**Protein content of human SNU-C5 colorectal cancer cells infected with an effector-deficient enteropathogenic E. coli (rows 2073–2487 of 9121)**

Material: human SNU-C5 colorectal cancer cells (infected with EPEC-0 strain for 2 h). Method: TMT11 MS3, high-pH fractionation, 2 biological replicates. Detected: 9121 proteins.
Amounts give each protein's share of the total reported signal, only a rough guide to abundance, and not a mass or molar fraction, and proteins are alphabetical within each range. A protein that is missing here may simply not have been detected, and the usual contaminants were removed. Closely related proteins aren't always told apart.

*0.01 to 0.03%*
AAR2 [Q9Y312]; ABCC1 [P33527]; ABCF3 [Q9NUQ8]; ABLIM1 [O14639]; ACAP2 [Q15057]; ACAT2 [Q9BWD1]; ACSS2 [Q9NR19]; ADPRS [Q9NX46]; AGFG1 [P52594]; AIFM2 [Q9BRQ8]; AK1 [P00568]; ALDH2 [P05091]; AMPD2 [Q01433]; ANAPC5 [Q9UJX4]; ANKHD1 [Q8IWZ3]; AP1M1 [Q9BXS5]; APPL1 [Q9UKG1]; APRT [P07741]; ARF3 [P61204]; ARF5 [P84085]; ARFGAP2 [Q8N6H7]; ARFGEF3 [Q5TH69]; ARGLU1 [Q9NWB6]; ARHGAP1 [Q07960]; ARHGAP17 [Q68EM7]; ARL1 [P40616]; ARL3 [P36405]; ARMT1 [Q9H993].
ASAH1 [Q13510]; ASS1 [P00966]; ATAD3A [Q9NVI7]; ATP13A1 [Q9HD20]; atpD [P0ABB4] from Escherichia coli; AUP1 [Q9Y679]; AURKB [Q96GD4]; BANF1 [O75531]; BAZ2A [Q9UIF9]; BLM [P54132]; BRAT1 [Q6PJG6]; C11orf68 [Q9H3H3]; CAPZA2 [P47755]; CBFB [Q13951]; CCDC12 [Q8WUD4]; CCDC91 [Q7Z6B0]; CCNK [O75909]; CD46 [P15529]; CDC123 [O75794]; CDC16 [Q13042]; CDC23 [Q9UJX2]; CDC42BPG [Q6DT37]; CDK12 [Q9NYV4]; CDK13 [Q14004]; CDK5 [Q00535]; CHAF1B [Q13112]; CHP1 [Q99653]; CHUK [O15111].
CISD1 [Q9NZ45]; clpB [P63284] from Escherichia coli; CLPP [Q16740]; CLPTM1 [O96005]; CLPTM1L [Q96KA5]; CMPK1 [P30085]; CMTR1 [Q8N1G2]; CNPY3 [Q9BT09]; COG4 [Q9H9E3]; COTL1 [Q14019]; CPSF2 [Q9P2I0]; CPSF4 [O95639]; CRK [P46108]; CSNK2B [P67870]; CSTB [P04080]; CTTNBP2NL [Q9P2B4]; CWC15 [Q9P013]; CYC1 [P08574]; DDX50 [Q9BQ39]; DDX54 [Q8TDD1]; DENND4C [Q5VZ89]; DERA [Q9Y315]; DHCR24 [Q15392]; DHPS [P49366]; DHX40 [Q8IX18]; DHX8 [Q14562]; DIS3L2 [Q8IYB7]; DNAJB12 [Q9NXW2].
DNAJC19 [Q96DA6]; DNMBP [Q6XZF7]; DOCK5 [Q9H7D0]; DPM1 [O60762]; DRG2 [P55039]; DTX3L [Q8TDB6]; DUS3L [Q96G46]; ECI2 [O75521]; EIF2B5 [Q13144]; EIF4A2 [Q14240]; EIF4E [P06730]; EIF4ENIF1 [Q9NRA8]; EIF4G3 [O43432]; ELOVL1 [Q9BW60]; ENOPH1 [Q9UHY7]; ENSA [O43768]; EP400 [Q96L91]; EPHX1 [P07099]; ERLIN1 [O75477]; EXOC2 [Q96KP1]; EXOC8 [Q8IYI6]; EXOSC7 [Q15024]; EXOSC8 [Q96B26]; FAHD1 [Q6P587]; FAM114A1 [Q8IWE2]; FAM98A [Q8NCA5]; FASTKD2 [Q9NYY8]; FKBP2 [P26885].
FOXK1 [P85037]; FUCA1 [P04066]; FUCA2 [Q9BTY2]; GABPA [Q06546]; GCFC2 [P16383]; GFM2 [Q969S9]; GFUS [Q13630]; GGA1 [Q9UJY5]; GIPC1 [O14908]; GLMN [Q92990]; GLRX [P35754]; GNA13 [Q14344]; GNAI2 [P04899]; gnd [P00350] from Escherichia coli; GNPNAT1 [Q96EK6]; GNS [P15586]; GOLPH3 [Q9H4A6]; GPATCH4 [Q5T3I0]; GPATCH8 [Q9UKJ3]; GPD1L [Q8N335]; GTF2F1 [P35269]; GYS1 [P13807]; HAT1 [O14929]; HDAC1 [Q13547]; HDHD5 [Q9BXW7]; HEATR3 [Q7Z4Q2]; HEXA [P06865]; HEXIM1 [O94992].
HIBADH [P31937]; HMCES [Q96FZ2]; HSDL2 [Q6YN16]; HTATIP2 [Q9BUP3]; HTT [P42858]; ICAM1 [P05362]; icd [P08200] from Escherichia coli; IGBP1 [P78318]; IGF2BP3 [O00425]; IKBKG [Q9Y6K9]; ILVBL [A1L0T0]; IMPDH1 [P20839]; IMUP [Q9GZP8]; infB [P0A705] from Escherichia coli; IPO11 [Q9UI26]; IRF2BP2 [Q7Z5L9]; ITCH [Q96J02]; ITGAV [P06756]; ITPK1 [Q13572]; KIF20A [O95235]; KIF22 [Q14807]; KIF3B [O15066]; KIFBP [Q96EK5]; KIN [O60870]; KPNA6 [O60684]; KRI1 [Q8N9T8]; KYAT3 [Q6YP21]; L1CAM [P32004].
LACTB2 [Q53H82]; LAMB1 [P07942]; LAMC2 [Q13753]; LANCL2 [Q9NS86]; LEMD2 [Q8NC56]; LRWD1 [Q9UFC0]; LSM12 [Q3MHD2]; LSR [Q86X29]; LZIC [Q8WZA0]; MAD2L1 [Q13257]; MAGT1 [Q9H0U3]; MAP7 [Q14244]; MAPK3 [P27361]; MAPKAPK3 [Q16644]; MCM3AP [O60318]; MED1 [Q15648]; MED12 [Q93074]; MICALL1 [Q8N3F8]; MICU1 [Q9BPX6]; MLKL [Q8NB16]; MOB1B [Q7L9L4]; MRPL27 [Q9P0M9]; MRPL44 [Q9H9J2]; MRPL46 [Q9H2W6]; MRPL48 [Q96GC5]; MRPL58 [Q14197]; MRPS30 [Q9NP92]; MRPS34 [P82930].
MRPS5 [P82675]; MTCH2 [Q9Y6C9]; MTMR1 [Q13613]; MTOR [P42345]; MTPAP [Q9NVV4]; MVK [Q03426]; NADK2 [Q4G0N4]; NAGK [Q9UJ70]; NCBP3 [Q53F19]; NCOA5 [Q9HCD5]; NDRG3 [Q9UGV2]; NDUFB10 [O96000]; NDUFB11 [Q9NX14]; NDUFS5 [O43920]; NF2 [P35240]; NHP2 [Q9NX24]; NIP7 [Q9Y221]; NIPBL [Q6KC79]; NOB1 [Q9ULX3]; NOL7 [Q9UMY1]; NSA2 [O95478]; NUCKS1 [Q9H1E3]; NUDCD3 [Q8IVD9]; NUP58 [Q9BVL2]; NUTF2 [P61970]; OCLN [Q16625]; OCRL [Q01968]; OSTF1 [Q92882].
OXA1L [Q15070]; P4HA1 [P13674]; PAIP1 [Q9H074]; PAK1 [Q13153]; PARD6B [Q9BYG5]; PAXBP1 [Q9Y5B6]; PCYT1A [P49585]; PCYT2 [Q99447]; PDCL3 [Q9H2J4]; PDLIM2 [Q96JY6]; PDPR [Q8NCN5]; PDXK [O00764]; PGAM5 [Q96HS1]; PHC2 [Q8IXK0]; PKN1 [Q16512]; PKN2 [Q16513]; PODXL [O00592]; POGZ [Q7Z3K3]; POLDIP2 [Q9Y2S7]; POLR1C [O15160]; POLR1G [O15446]; POLR2E [P19388]; POLR2H [P52434]; PPIL1 [Q9Y3C6]; PPP1R2 [P41236]; PPP1R7 [Q15435]; PPP1R8 [Q12972]; PPP2CA [P67775].
PPP4R1 [Q8TF05]; PPP4R2 [Q9NY27]; PRC1 [O43663]; PRIM2 [P49643]; PRKAG1 [P54619]; PRKAR1A [P10644]; PRKCI [P41743]; PRPF38B [Q5VTL8]; PRPS1 [P60891]; PSMB3 [P49720]; PSMG1 [O95456]; PSPH [P78330]; PTK2 [Q05397]; PTK7 [Q13308]; PTRH2 [Q9Y3E5]; PTRHD1 [Q6GMV3]; PUM1 [Q14671]; PUS1 [Q9Y606]; PWP1 [Q13610]; PYCR2 [Q96C36]; pykF [P0AD61] from Escherichia coli; QDPR [P09417]; QRICH1 [Q2TAL8]; RAB1B [Q9H0U4]; RAB21 [Q9UL25]; RAB35 [Q15286]; RAB5C [P51148]; RAB6A [P20340].
RABL6 [Q3YEC7]; RAC1 [P63000]; RAP1B [P61224]; RARS2 [Q5T160]; RBBP5 [Q15291]; RBBP7 [Q16576]; RBM19 [Q9Y4C8]; RBM34 [P42696]; RER1 [O15258]; RFC2 [P35250]; RFC3 [P40938]; RHEB [Q15382]; RHOG [P84095]; RIOK1 [Q9BRS2]; RIPK1 [Q13546]; RMDN1 [Q96DB5]; RPIA [P49247]; rplB [P60422] from Escherichia coli; rplC [P60438] from Escherichia coli; rplE [P62399] from Escherichia coli; rplL [P0A7K2] from Escherichia coli; RPRD2 [Q5VT52]; RPS21 [P63220]; rpsD [P0A7V8] from Escherichia coli; rpsS [P0A7U3] from Escherichia coli; RRM2B [Q7LG56]; RRP15 [Q9Y3B9]; RRP7A [Q9Y3A4].
RTCA [O00442]; RTF2 [Q9BY42]; RUFY1 [Q96T51]; S100A4 [P26447]; SAP18 [O00422]; SCCPDH [Q8NBX0]; SDCBP [O00560]; SDF2L1 [Q9HCN8]; SEC14L2 [O76054]; SEC24A [O95486]; SEC63 [Q9UGP8]; SERPINB6 [P35237]; SF3B5 [Q9BWJ5]; SFSWAP [Q12872]; SGPL1 [O95470]; SHMT1 [P34896]; SLC16A1 [P53985]; SLC25A10 [Q9UBX3]; SLC25A13 [Q9UJS0]; SMARCE1 [Q969G3]; SMC5 [Q8IY18]; SMG1 [Q96Q15]; SMG8 [Q8ND04]; SMN1 [Q16637]; SMPD4 [Q9NXE4]; SNRPC [P09234]; SOD2 [P04179]; SPAG7 [O75391].
SPDL1 [Q96EA4]; SPECC1L [Q69YQ0]; SPEN [Q96T58]; SPINT1 [O43278]; SPINT2 [O43291]; SRA1 [Q9HD15]; SRM [P19623]; SRSF6 [Q13247]; STAG1 [Q8WVM7]; STAM [Q92783]; STK4 [Q13043]; STRN [O43815]; STXBP1 [P61764]; STXBP3 [O00186]; SUGP2 [Q8IX01]; TAB1 [Q15750]; TACC1 [O75410]; TATDN1 [Q6P1N9]; TBC1D2 [Q9BYX2]; TBC1D5 [Q92609]; TBCB [Q99426]; TEX264 [Q9Y6I9]; TFB2M [Q9H5Q4]; TGOLN2 [O43493]; TIPRL [O75663]; TMED2 [Q15363]; TMED4 [Q7Z7H5]; TMED7 [Q9Y3B3].
TMEM109 [Q9BVC6]; TMEM87A [Q8NBN3]; TMF1 [P82094]; TMTC3 [Q6ZXV5]; TP53 [P04637]; TPMT [P51580]; TRIM32 [Q13049]; TRIM33 [Q9UPN9]; TRIM47 [Q96LD4]; TRIP4 [Q15650]; TRMT1L [Q7Z2T5]; TRNT1 [Q96Q11]; TTC19 [Q6DKK2]; TTI1 [O43156]; TXNDC12 [O95881]; TXNL4A [P83876]; UBA5 [Q9GZZ9]; UBASH3B [Q8TF42]; UBE2S [Q16763]; UBE3A [Q05086]; UBQLN2 [Q9UHD9]; UBR1 [Q8IWV7]; UFC1 [Q9Y3C8]; UPF2 [Q9HAU5]; UQCRQ [O14949]; USP34 [Q70CQ2]; UTP25 [Q68CQ4]; VARS2 [Q5ST30].
VAV2 [P52735]; VIRMA [Q69YN4]; VPS4A [Q9UN37]; VPS53 [Q5VIR6]; VTA1 [Q9NP79]; WAC [Q9BTA9]; WASHC4 [Q2M389]; WASL [O00401]; WDR26 [Q9H7D7]; WDR44 [Q5JSH3]; WDR70 [Q9NW82]; WDR74 [Q6RFH5]; XPO4 [Q9C0E2]; XRCC1 [P18887]; YAP1 [P46937]; YARS2 [Q9Y2Z4]; YTHDF3 [Q7Z739]; ZC3H18 [Q86VM9]; ZC3H7B [Q9UGR2]; ZNF207 [O43670]; ZNF326 [Q5BKZ1]; ZNF598 [Q86UK7].

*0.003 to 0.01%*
C2CD5 [Q86YS7].